## Homo sapiens CTLA4 (Cytotoxic T-lymphocyte protein 4)

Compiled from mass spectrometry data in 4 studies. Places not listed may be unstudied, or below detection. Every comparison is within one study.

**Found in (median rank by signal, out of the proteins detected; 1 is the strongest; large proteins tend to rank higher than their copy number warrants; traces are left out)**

- breast  rank 3000 of 5900 (1 study)
- CD4+ T cells  rank 4500 of 7700 (1 study)
- CD8+ CAR-T cells  rank 4100 of 6400 (1 study)

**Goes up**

- IL-2 expanded human MAIT cells isolated from blood and cultured; stimulation (anti-CD3/CD28, IL-12, IL-18, 18 h) vs IL-2 only: 3.1-fold (n=4)